Title: Drosophila melanogaster Mcr, LD23292p [Q9VLT3]

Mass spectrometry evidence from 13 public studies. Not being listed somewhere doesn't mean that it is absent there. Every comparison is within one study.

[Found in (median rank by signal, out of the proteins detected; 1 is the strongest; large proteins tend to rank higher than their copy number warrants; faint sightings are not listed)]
trachea: #68 of 700 (1 study)
male accessory gland: #370 of 1500 (1 study)
head: #770 of 5300 (3 studies, 530 to 840)
female reproductive tract: #510 of 1700 (1 study)
testis: #1200 of 5700 (1 study)
prepupa: #1500 of 6900 (1 study)
flight muscle: #1000 of 2200 (1 study)
larva: #1900 of 5100 (2 studies, 1600 to 2300)
whole body: #1600 of 3100 (3 studies, 810 to 1900)

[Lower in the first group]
dissected guts of adult male Drosophila melanogaster; P. entomophila infection (16 h) vs uninfected: 1.6x (n=5)
indirect flight muscles of adult Drosophila melanogaster; salm knockdown vs wild type: 1.5x (n=2)

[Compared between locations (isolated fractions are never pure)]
Drosophila melanogaster; jump muscle vs flight muscle: 1.4x lower (n=2)